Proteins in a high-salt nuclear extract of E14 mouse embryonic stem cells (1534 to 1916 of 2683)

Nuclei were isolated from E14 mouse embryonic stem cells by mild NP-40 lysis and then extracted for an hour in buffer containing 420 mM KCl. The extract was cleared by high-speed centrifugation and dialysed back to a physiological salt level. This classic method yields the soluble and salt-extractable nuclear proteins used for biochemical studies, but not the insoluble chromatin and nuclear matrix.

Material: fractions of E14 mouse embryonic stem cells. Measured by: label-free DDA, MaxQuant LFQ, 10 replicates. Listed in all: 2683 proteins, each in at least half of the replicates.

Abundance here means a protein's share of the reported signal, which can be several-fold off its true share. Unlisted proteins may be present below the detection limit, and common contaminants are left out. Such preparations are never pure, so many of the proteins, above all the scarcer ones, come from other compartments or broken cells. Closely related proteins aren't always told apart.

Cmtr1: 56 ppm, known location: nucleus; Srpra: 56 ppm, found in 8 of 10, known location: endoplasmic reticulum; Gtpbp1: 56 ppm, known location: cytoplasm; Gtf3c5: 56 ppm, known location: nucleus; Igf2bp3: 56 ppm, known location: nucleus and cytoplasm; Polb: 56 ppm, known location: nucleus and cytoplasm; Dnaja3: 56 ppm, known location: mitochondrion and cytoplasm; Ilk: 56 ppm, known location: cell junction and focal adhesion; Ska3: 55 ppm, known location: cytoplasm and cytoskeleton; Fsd1: 55 ppm, found in 9 of 10, known location: cytoplasm and cytoskeleton; Mpg: 55 ppm, found in 9 of 10, known location: cytoplasm and mitochondrion; Tefm: 55 ppm, known location: mitochondrion.
Copg2: 55 ppm, found in 7 of 10, known location: cytoplasm and cytosol; Tfap2c: 55 ppm, found in 9 of 10, known location: nucleus; Cops5: 55 ppm, found in 9 of 10, known location: cytoplasm and cytosol; Ccnk: 55 ppm, known location: nucleus; Ppp1r12c: 55 ppm, found in 8 of 10, known location: cytoplasm and cytoskeleton; Tubg1/Tubg2: 55 ppm, known location: cytoplasm and cytoskeleton; Sfswap: 54 ppm, found in 9 of 10, known location: nucleus; Uaca: 54 ppm, known location: nucleus and cytoplasm; Abi1: 54 ppm, known location: cytoplasm and nucleus; Nelfcd: 54 ppm, known location: nucleus; Gtf2h2: 54 ppm, known location: nucleus; Znf143: 54 ppm, found in 7 of 10, known location: nucleus.
Jade1: 54 ppm, known location: nucleus and chromosome; Srp14: 54 ppm, known location: cytoplasm; Gnas: 54 ppm, found in 9 of 10, known location: cell membrane; Rps27l: 54 ppm; Znf296: 54 ppm, known location: nucleus; Engase: 54 ppm, found in 9 of 10, known location: cytoplasm and cytosol; Dnajc9: 54 ppm, known location: nucleus and cytoplasm; Taf9: 53 ppm, known location: nucleus; Rnf20: 53 ppm, known location: nucleus; Rnf40: 53 ppm, known location: nucleus; Nelfb: 53 ppm, known location: nucleus; Eps8: 53 ppm, known location: cytoplasm and cell cortex.
Rab11b/Rab11a: 53 ppm, found in 9 of 10, known location: recycling endosome membrane and cytoplasmic vesicle; Chchd2: 53 ppm, found in 9 of 10, known location: nucleus and mitochondrion; Rpl21: 53 ppm, known location: cytoplasm and cytosol; Anapc10: 53 ppm, found in 9 of 10; Ap1g1: 53 ppm, known location: Golgi and cytoplasmic vesicle; Clic4: 53 ppm, found in 9 of 10, known location: cytoplasm and cytoskeleton; Pwp2: 53 ppm, known location: nucleus and nucleolus; Cnn1: 53 ppm, found in 7 of 10; Ints14: 53 ppm, known location: nucleus; Dnpep: 53 ppm, found in 6 of 10, known location: cytoplasm; Spin1: 53 ppm, known location: nucleus and cytoplasm; Ufd1: 53 ppm, known location: nucleus and cytoplasm.
Kif23: 53 ppm, known location: nucleus and cytoplasm; Tp53: 53 ppm, known location: cytoplasm and nucleus; Ube2k: 53 ppm, found in 5 of 10, known location: cytoplasm; Dr1: 53 ppm, known location: nucleus; Ppm1g: 53 ppm, found in 6 of 10, known location: nucleus and membrane; Rpl22l1: 53 ppm, found in 9 of 10; Dimt1: 53 ppm, known location: nucleus and nucleoplasm; Rpl37a: 52 ppm, found in 9 of 10, known location: cytoplasm; Parn: 52 ppm, known location: nucleus and cytoplasm; Cdkn2aip: 52 ppm, known location: nucleus and nucleoplasm; Mtdh: 52 ppm, known location: endoplasmic reticulum and nucleus; Prim1: 52 ppm.
Gsr: 52 ppm, found in 6 of 10, known location: mitochondrion and cytoplasm; Nop9: 52 ppm; Dhrs4: 52 ppm, found in 8 of 10, known location: peroxisome; Smad2: 52 ppm, known location: cytoplasm and nucleus; Wasf2: 52 ppm, known location: cytoplasm and cytoskeleton; Pdia5: 52 ppm, found in 9 of 10, known location: endoplasmic reticulum; Gspt1: 52 ppm, found in 9 of 10; Timm8b: 52 ppm, known location: mitochondrion; Mrps35: 51 ppm, known location: mitochondrion; Aldh7a1: 51 ppm, found in 6 of 10, known location: cytoplasm and cytosol; Stag1: 51 ppm, known location: nucleus and chromosome; Atm: 51 ppm, known location: nucleus and cytoplasmic vesicle.
Ass1: 51 ppm, found in 9 of 10, known location: cytoplasm and cytosol; Cdc26: 51 ppm, found in 8 of 10, known location: nucleus; Phf20: 51 ppm, found in 9 of 10, known location: nucleus; Nampt: 51 ppm, found in 7 of 10, known location: nucleus and cytoplasm; Pcgf6: 51 ppm, found in 9 of 10, known location: nucleus; Rbm19: 51 ppm, known location: nucleus and nucleolus; Atp5if1: 51 ppm, known location: mitochondrion; Ccdc12: 51 ppm; Rrp1: 51 ppm, known location: nucleus and nucleolus; Impact: 50 ppm, found in 6 of 10, known location: cytoplasm; Aff4: 50 ppm, known location: nucleus and chromosome; Cxxc1: 50 ppm, found in 8 of 10, known location: nucleus.
Opa1: 50 ppm, found in 7 of 10, known location: mitochondrion; Med1: 50 ppm, known location: nucleus; Cat: 50 ppm, found in 7 of 10, known location: peroxisome; Dnajc17: 50 ppm, known location: cytoplasm and nucleus; Otud4: 50 ppm, known location: cytoplasm and nucleus; Snip1: 50 ppm, known location: nucleus; Srp9: 50 ppm, found in 8 of 10, known location: cytoplasm; Ap3b1: 49 ppm, known location: cytoplasmic vesicle and clathrin-coated vesicle membrane; Phgdh: 49 ppm, found in 8 of 10; Ect2: 49 ppm, found in 8 of 10, known location: nucleus and cytoplasm; Znf462: 49 ppm, found in 8 of 10, known location: nucleus; Ppie: 49 ppm, known location: nucleus.
Get3: 49 ppm, found in 7 of 10, known location: cytoplasm and endoplasmic reticulum; Sgo2a: 49 ppm, found in 9 of 10, known location: nucleus and chromosome; Tfe3: 49 ppm, found in 9 of 10, known location: cytoplasm and cytosol; Nipbl: 49 ppm, known location: nucleus and chromosome; Cnot9: 49 ppm, known location: nucleus and cytoplasm; Sec61a1: 48 ppm, known location: endoplasmic reticulum; Usp14: 48 ppm, found in 9 of 10, known location: cytoplasm and cell membrane; Mrps23: 48 ppm, known location: mitochondrion; Pdcd10: 48 ppm, found in 9 of 10, known location: cytoplasm and Golgi; Incenp: 48 ppm, known location: chromosome and centromere; Dynlt1: 48 ppm, known location: Golgi and cytoplasm; Cap1: 48 ppm, found in 7 of 10, known location: cell membrane.
Clpb: 48 ppm, found in 9 of 10, known location: mitochondrion; Strn3: 48 ppm, found in 9 of 10, known location: cytoplasm and membrane; Coro1a: 48 ppm, found in 9 of 10, known location: cytoplasm and cytoskeleton; Sec23a: 48 ppm, known location: cytoplasmic vesicle and copii-coated vesicle membrane; Acads: 48 ppm, found in 9 of 10, known location: mitochondrion; Echdc2: 48 ppm, known location: mitochondrion; Vps72: 48 ppm, found in 9 of 10, known location: nucleus; Arid3b: 48 ppm, found in 8 of 10, known location: nucleus; Acat1: 48 ppm, found in 9 of 10, known location: mitochondrion; Lad1: 48 ppm, found in 9 of 10, known location: secreted and extracellular space; Polr2l: 48 ppm, found in 8 of 10, known location: nucleus and nucleolus; Ube2v1: 48 ppm, found in 6 of 10, known location: nucleus.
Usp9x: 48 ppm, known location: cytoplasm and cytosol; Ccna2: 48 ppm, known location: nucleus and cytoplasm; Wdr48: 47 ppm, known location: nucleus and cytoplasm; Terf2ip: 47 ppm, known location: nucleus and cytoplasm; Atp1b1: 47 ppm, known location: cell membrane and apical cell membrane; Tars2: 47 ppm, found in 9 of 10, known location: mitochondrion; Mrps30: 47 ppm, known location: mitochondrion; Mrpl46: 47 ppm, known location: mitochondrion; Lrch2: 47 ppm, found in 8 of 10; Med23: 47 ppm, known location: nucleus; Fdxr: 47 ppm, found in 9 of 10, known location: mitochondrion; Cgn: 47 ppm, found in 7 of 10, known location: cell junction and tight junction.
Nipsnap2: 47 ppm, found in 9 of 10, known location: mitochondrion and cytoplasm; Myo1c: 47 ppm, known location: cytoplasm and nucleus; Rps6ka1: 46 ppm, known location: nucleus and cytoplasm; Slirp: 46 ppm, known location: mitochondrion and nucleus; Mcrs1: 46 ppm, known location: nucleus and nucleolus; S100a10: 46 ppm, found in 8 of 10; Nrf1: 46 ppm, found in 9 of 10, known location: nucleus; Tanc1: 46 ppm, known location: postsynaptic density; Atxn2: 46 ppm, known location: cytoplasm; Scaf8: 46 ppm, known location: nucleus; Arf6: 46 ppm, found in 9 of 10, known location: cytoplasm and cytosol; Ppif: 46 ppm, found in 9 of 10, known location: mitochondrion.
Tpd52l2: 45 ppm, found in 5 of 10; Psmd7: 45 ppm, found in 8 of 10; Gstp1/Gstp2: 45 ppm, found in 6 of 10, known location: cytoplasm and mitochondrion; Psmd6: 45 ppm; Pola2: 45 ppm, known location: nucleus; Itsn2: 45 ppm, known location: cytoplasm; Kdm6a: 45 ppm, known location: nucleus; Nucb1: 45 ppm, found in 5 of 10, known location: Golgi and cytoplasm; Taf1: 45 ppm, known location: nucleus; Psmb2: 45 ppm, found in 9 of 10, known location: cytoplasm and nucleus; Dnajb1: 44 ppm, known location: cytoplasm and nucleus; Poglut1: 44 ppm, known location: endoplasmic reticulum.
Nelfe: 44 ppm, known location: nucleus and chromosome; Rbm45: 44 ppm, known location: cytoplasm and nucleus; Pmpcb: 44 ppm, known location: mitochondrion; Vps36: 44 ppm, found in 8 of 10, known location: cytoplasm and endosome; Rcl1: 44 ppm, known location: nucleus and nucleolus; Chek1: 44 ppm, known location: nucleus and chromosome; Ctnna2: 44 ppm, found in 8 of 10, known location: cell membrane and cytoplasm; Clasp2: 44 ppm, known location: cytoplasm and cytoskeleton; Pls3: 44 ppm, found in 9 of 10, known location: cytoplasm; Zmat2: 44 ppm, known location: nucleus; Bud13: 44 ppm, known location: nucleus; Exoc4: 44 ppm, known location: midbody and midbody ring.
Trim24: 44 ppm, found in 9 of 10, known location: nucleus and cytoplasm; Cops7a: 44 ppm, found in 9 of 10, known location: cytoplasm and nucleus; Aebp2: 44 ppm, known location: nucleus; Ndufa4: 43 ppm, found in 8 of 10, known location: mitochondrion; Ints12: 43 ppm, found in 9 of 10, known location: nucleus; Iars2: 43 ppm, found in 6 of 10, known location: mitochondrion; Tm9sf2: 43 ppm, known location: endosome membrane and Golgi; Lama1: 43 ppm, found in 9 of 10, known location: secreted and extracellular space; Naa10: 43 ppm, found in 8 of 10, known location: cytoplasm and nucleus; Ap3d1: 43 ppm, known location: cytoplasm and Golgi; Ckap4: 43 ppm, found in 8 of 10, known location: endoplasmic reticulum and cell membrane; Gtf2h1: 43 ppm, known location: nucleus.
Serf2/Serf1: 43 ppm; Ufm1: 43 ppm, found in 8 of 10, known location: nucleus and cytoplasm; Atp5pf: 43 ppm, found in 8 of 10, known location: mitochondrion; Prep: 43 ppm, found in 5 of 10, known location: cytoplasm; Cops8: 43 ppm, found in 8 of 10, known location: cytoplasm and nucleus; Mov10: 43 ppm, known location: cytoplasm and p-body; Mmut: 43 ppm, found in 8 of 10, known location: mitochondrion and cytoplasm; Fkbp1a: 42 ppm, found in 5 of 10, known location: cytoplasm and cytosol; Aim2: 42 ppm, found in 9 of 10, known location: cytoplasm and inflammasome; Bud23: 42 ppm, found in 8 of 10, known location: nucleus and nucleoplasm; Rbm38/Rbm24: 42 ppm, found in 9 of 10, known location: cytoplasm and cytosol; Dhx30: 42 ppm, known location: cytoplasm and mitochondrion.
Daxx: 42 ppm, known location: cytoplasm and nucleus; Cdca2: 42 ppm, known location: nucleus; Adss2: 42 ppm, found in 6 of 10, known location: cytoplasm and mitochondrion; Tuba1a: 42 ppm, found in 7 of 10, known location: cytoplasm and cytoskeleton; Hira: 42 ppm, found in 9 of 10, known location: nucleus and pml body; Flii: 42 ppm, found in 9 of 10, known location: nucleus and cytoplasm; Ak4: 42 ppm, found in 9 of 10, known location: mitochondrion; Ubqln4: 42 ppm, found in 9 of 10, known location: nucleus and cytoplasm; Banp: 42 ppm, known location: nucleus and cytoplasm; Rbx1: 42 ppm, found in 8 of 10, known location: cytoplasm and nucleus; Nras: 42 ppm, found in 5 of 10, known location: cell membrane and Golgi; Tbc1d10b: 42 ppm, found in 9 of 10, known location: cytoplasm.
Gnpnat1: 42 ppm, found in 6 of 10, known location: Golgi and endosome membrane; Toe1: 42 ppm, known location: nucleus and nucleolus; Pdk3: 42 ppm, known location: mitochondrion; Med24: 42 ppm, known location: nucleus; Kat8: 41 ppm, found in 8 of 10, known location: nucleus and chromosome; Shoc2: 41 ppm, known location: cytoplasm and nucleus; Yeats4: 41 ppm, known location: nucleus; Glod4: 41 ppm, found in 5 of 10, known location: mitochondrion; Cyb5r3: 41 ppm, found in 9 of 10, known location: endoplasmic reticulum and mitochondrion; Rps29: 41 ppm, found in 8 of 10, known location: cytoplasm and cytosol; Mrps31: 41 ppm, known location: mitochondrion; Adar: 41 ppm, known location: cytoplasm and nucleus.
Grsf1: 41 ppm, known location: mitochondrion; Mrps2: 41 ppm, found in 9 of 10, known location: mitochondrion; Stt3a: 41 ppm, found in 9 of 10, known location: endoplasmic reticulum; Tecr: 41 ppm, known location: endoplasmic reticulum; Aen: 41 ppm, found in 8 of 10, known location: nucleus and nucleolus; Pkn2: 41 ppm, found in 9 of 10, known location: cytoplasm and nucleus; Suds3: 41 ppm, known location: nucleus; Dnajb6: 41 ppm, found in 9 of 10, known location: cytoplasm and perinuclear region; Hmces: 41 ppm, known location: chromosome; Pola1: 41 ppm, found in 9 of 10, known location: nucleus and cytoplasm; Mbtd1: 41 ppm, known location: nucleus and chromosome; Lims1: 41 ppm, found in 9 of 10, known location: cell junction and focal adhesion.
Atox1: 41 ppm, found in 5 of 10; Rbfox2: 41 ppm, known location: nucleus and cytoplasm; Erp29: 41 ppm, found in 9 of 10, known location: endoplasmic reticulum and melanosome; Dbi: 41 ppm, found in 6 of 10, known location: endoplasmic reticulum and Golgi; Prkcsh: 41 ppm, found in 5 of 10, known location: endoplasmic reticulum; Dmtn: 40 ppm, found in 7 of 10, known location: cytoplasm and cytosol; Gorasp2: 40 ppm, found in 8 of 10, known location: Golgi and endoplasmic reticulum; Erp44: 40 ppm, found in 5 of 10, known location: endoplasmic reticulum; Ahcyl1: 40 ppm, found in 9 of 10, known location: endoplasmic reticulum and cytoplasm; Rab14: 40 ppm, found in 7 of 10, known location: recycling endosome and early endosome membrane; Znf609: 40 ppm, found in 8 of 10, known location: nucleus; Snx5: 40 ppm, found in 6 of 10, known location: endosome and early endosome.
Atp6v1b2: 40 ppm, known location: apical cell membrane and melanosome; Tns3: 40 ppm, known location: cell junction and focal adhesion; Nob1: 40 ppm, found in 9 of 10, known location: nucleus; Ddt: 40 ppm, found in 5 of 10, known location: cytoplasm; Mettl3: 40 ppm, known location: nucleus and cytoplasm; Ca2: 40 ppm, found in 8 of 10, known location: cytoplasm and cell membrane; Wdr77: 40 ppm, known location: nucleus and cytoplasm; Utp15: 40 ppm, found in 9 of 10, known location: nucleus and nucleolus; Cox5a: 40 ppm, found in 9 of 10, known location: mitochondrion; Dnajc10: 40 ppm, known location: endoplasmic reticulum; Adsl: 40 ppm, found in 9 of 10; Eef1e1: 40 ppm, found in 9 of 10, known location: cytoplasm and nucleus.
Decr1: 40 ppm, found in 9 of 10, known location: mitochondrion; Erc1: 39 ppm, found in 9 of 10, known location: cytoplasm and cytoskeleton; Ddx27: 39 ppm, found in 8 of 10, known location: nucleus and nucleolus; Ssr1: 39 ppm, found in 9 of 10, known location: endoplasmic reticulum; Fam76b: 39 ppm, found in 9 of 10, known location: nucleus; Taf7: 39 ppm, known location: nucleus; Mrps27: 39 ppm, found in 9 of 10, known location: cytoplasm and mitochondrion; Cfap20: 39 ppm, found in 9 of 10, known location: nucleus and cytoplasm; Nit2: 39 ppm, found in 5 of 10, known location: cytoplasm; Dcakd: 39 ppm; Acad9: 39 ppm, known location: mitochondrion; Eri1: 39 ppm, found in 9 of 10, known location: cytoplasm and nucleus.
Brd7: 39 ppm, found in 9 of 10, known location: nucleus and chromosome; Pmpca: 39 ppm, known location: mitochondrion; Cnot11: 39 ppm, known location: cytoplasm and nucleus; Snx3: 39 ppm, found in 9 of 10, known location: early endosome and cytoplasmic vesicle; Akr1a1: 39 ppm, found in 6 of 10, known location: cytoplasm and cytosol; Foxk2: 39 ppm, found in 8 of 10, known location: nucleus and cytoplasm; Ppip5k2: 38 ppm, found in 9 of 10, known location: cytoplasm and cytosol; Cwf19l1: 38 ppm; Nfya: 38 ppm, found in 9 of 10, known location: nucleus; Med17: 38 ppm, found in 9 of 10, known location: nucleus; Ctbp1: 38 ppm, known location: cytoplasm and nucleus; Mybl2: 38 ppm, known location: nucleus.
Txlng: 38 ppm, known location: nucleus and cytoplasm; Utp14a: 38 ppm, known location: nucleus and nucleolus; Dock7: 38 ppm, known location: cell projection and axon; Dbt: 38 ppm, found in 9 of 10, known location: mitochondrion; Ints11: 38 ppm, known location: nucleus and cytoplasm; Rtf2: 37 ppm, known location: chromosome; UPF0688 protein C1orf174 homolog (Q80WR5): 37 ppm, found in 8 of 10, known location: nucleus; Mrpl39: 37 ppm, found in 9 of 10, known location: mitochondrion; Rcor1: 37 ppm, found in 9 of 10, known location: nucleus; Arpc5l: 37 ppm, found in 9 of 10, known location: cytoplasm and cytoskeleton; Limk2: 37 ppm, found in 8 of 10, known location: cytoplasm and cytoskeleton; Akap1: 37 ppm, found in 7 of 10, known location: mitochondrion and endoplasmic reticulum.
Taf2: 37 ppm, found in 9 of 10, known location: nucleus; Parvb: 37 ppm, found in 9 of 10, known location: cell junction and focal adhesion; Arhgef2: 37 ppm, known location: cytoplasm and cytoskeleton; Rnaseh2b: 37 ppm, found in 8 of 10, known location: nucleus; Mrpl45: 37 ppm, known location: mitochondrion; Adprs: 37 ppm, found in 8 of 10, known location: nucleus and cytoplasm; Crebbp: 37 ppm, found in 8 of 10, known location: cytoplasm and nucleus; Dars2: 37 ppm, found in 6 of 10, known location: mitochondrion; Wbp4: 37 ppm, found in 9 of 10, known location: nucleus; Bcat1: 37 ppm, found in 6 of 10, known location: cytoplasm; Fancd2: 37 ppm, known location: nucleus; Acp6: 37 ppm, found in 6 of 10, known location: mitochondrion.
Mccc1: 37 ppm, found in 8 of 10, known location: mitochondrion; Tomm70: 36 ppm, found in 8 of 10, known location: mitochondrion; Txndc5: 36 ppm, found in 5 of 10, known location: endoplasmic reticulum; Nap1l4: 36 ppm, found in 9 of 10, known location: nucleus and cytoplasm; Pphln1: 36 ppm, known location: nucleus and cytoplasm; Cbr1: 36 ppm, found in 7 of 10, known location: cytoplasm; Aatf: 36 ppm, known location: nucleus and nucleolus; Rnh1: 36 ppm, found in 6 of 10, known location: cytoplasm and nucleus; Wiz: 36 ppm, known location: nucleus; Marcks: 36 ppm, found in 6 of 10, known location: cell membrane and cytoplasm; Sec22b: 36 ppm, known location: endoplasmic reticulum and Golgi; Pnisr: 36 ppm, known location: nucleus.
Spen: 36 ppm, known location: nucleus; Ythdf2: 36 ppm, known location: cytoplasm and cytosol; Nusap1: 36 ppm, known location: cytoplasm and nucleus; Ppp1r18: 36 ppm, found in 7 of 10, known location: cytoplasm and cytoskeleton; Med16: 36 ppm, known location: nucleus; Ythdc1: 36 ppm, known location: nucleus; Sin3b: 36 ppm, found in 7 of 10, known location: nucleus; Actn3: 36 ppm, found in 8 of 10; Arpc1a: 36 ppm, found in 8 of 10, known location: cytoplasm and cytoskeleton; Map4k5: 35 ppm, found in 9 of 10, known location: cytoplasm; Bcam: 35 ppm, found in 7 of 10, known location: cell membrane; Rad51: 35 ppm, known location: nucleus and cytoplasm.
Gpatch1: 35 ppm; Hmox1: 35 ppm, found in 9 of 10, known location: endoplasmic reticulum; Papola: 35 ppm, found in 9 of 10, known location: nucleus; Znf281: 35 ppm, known location: nucleus; Pals2: 35 ppm, found in 8 of 10, known location: membrane; Lgals3: 35 ppm, found in 7 of 10, known location: cytoplasm and nucleus; Atl2: 35 ppm, found in 7 of 10, known location: endoplasmic reticulum; Faf1: 35 ppm, known location: nucleus; Ank3: 35 ppm, known location: cytoplasm and cytoskeleton; Cd81: 35 ppm, found in 5 of 10, known location: cell membrane and basolateral cell membrane; Ccnb2: 35 ppm; Utp4: 35 ppm, known location: nucleus and nucleolus.
Ddx20: 35 ppm, found in 9 of 10, known location: cytoplasm and nucleus; G6pdx: 34 ppm, found in 6 of 10, known location: cytoplasm and cytosol; Galk1: 34 ppm, found in 5 of 10; Gsk3b: 34 ppm, known location: cytoplasm and nucleus; Ahsa1: 34 ppm, found in 7 of 10, known location: cytoplasm and cytosol; Ckap2: 34 ppm, known location: cytoplasm and cytoskeleton; Mark2: 34 ppm, known location: cell membrane and lateral cell membrane; Purb: 34 ppm, known location: nucleus; Paxip1: 34 ppm, found in 9 of 10, known location: nucleus and chromosome; Ccdc43: 34 ppm, found in 6 of 10; Calu: 34 ppm, found in 6 of 10, known location: endoplasmic reticulum and Golgi; Dock1: 34 ppm, known location: cytoplasm and membrane.
Prim2: 34 ppm; Rxrb: 34 ppm, known location: nucleus and cytoplasm; Sart3: 34 ppm, known location: nucleus and nucleoplasm; Gtf2h3: 34 ppm, found in 9 of 10, known location: nucleus; Dctn4: 34 ppm, known location: cytoplasm and cytoskeleton; Bcl7c: 34 ppm, found in 5 of 10; Acadsb: 34 ppm, known location: mitochondrion; Camk2g: 34 ppm, known location: sarcoplasmic reticulum membrane; Ap3m1: 34 ppm, known location: Golgi and cytoplasmic vesicle membrane; Znf598: 34 ppm, known location: cytoplasm and cytosol; Chmp4b: 34 ppm, found in 7 of 10, known location: cytoplasm and cytosol; Prr12: 34 ppm, found in 9 of 10, known location: nucleus and postsynaptic density.
Aldh16a1: 34 ppm; Cnpy2: 34 ppm, found in 6 of 10, known location: endoplasmic reticulum; Mrps18b: 33 ppm, found in 9 of 10, known location: mitochondrion; Mccc2: 33 ppm, found in 9 of 10, known location: mitochondrion; Pbdc1: 33 ppm, found in 9 of 10; Mob4: 33 ppm, found in 9 of 10, known location: cytoplasm and perinuclear region; Glipr2: 33 ppm, found in 9 of 10, known location: Golgi; Cyb5a: 33 ppm, found in 7 of 10, known location: endoplasmic reticulum and microsome membrane; Syf2: 33 ppm, found in 9 of 10, known location: nucleus; Sdf2l1: 33 ppm, known location: endoplasmic reticulum; Spats2: 33 ppm, found in 9 of 10, known location: cytoplasm; Acot8: 33 ppm, known location: peroxisome.
Pck2: 33 ppm, found in 5 of 10, known location: mitochondrion; Mrpl15: 33 ppm, found in 9 of 10, known location: mitochondrion; Ctsl: 33 ppm, found in 9 of 10, known location: lysosome and apical cell membrane; Racgap1: 33 ppm, known location: nucleus and cytoplasm; Hbs1l: 33 ppm, known location: cytoplasm; Nuf2: 33 ppm, found in 8 of 10, known location: nucleus and chromosome; Cstb: 33 ppm, found in 5 of 10, known location: cytoplasm; Exoc3: 33 ppm, known location: cytoplasm and perinuclear region; Huwe1: 33 ppm, found in 8 of 10, known location: cytoplasm and nucleus; Ccnh: 32 ppm, found in 9 of 10, known location: nucleus; Gnai3: 32 ppm, found in 9 of 10, known location: cytoplasm and cell membrane.